**Hordeum vulgare A0A287RXA5 – Uncharacterized protein**

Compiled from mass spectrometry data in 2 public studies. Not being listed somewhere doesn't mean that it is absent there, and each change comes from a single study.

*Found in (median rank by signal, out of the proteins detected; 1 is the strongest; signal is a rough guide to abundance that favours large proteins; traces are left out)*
root — #180 of 1900 (1 study)
shoot — #230 of 1800 (1 study)
root tip — #920 of 3900 (1 study)

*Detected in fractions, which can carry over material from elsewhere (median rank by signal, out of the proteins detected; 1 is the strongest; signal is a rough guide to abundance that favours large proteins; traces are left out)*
root tip, chromosome-depleted fraction — #640 of 4200 (1 study)
root tip, chromosomes — #760 of 3400 (1 study)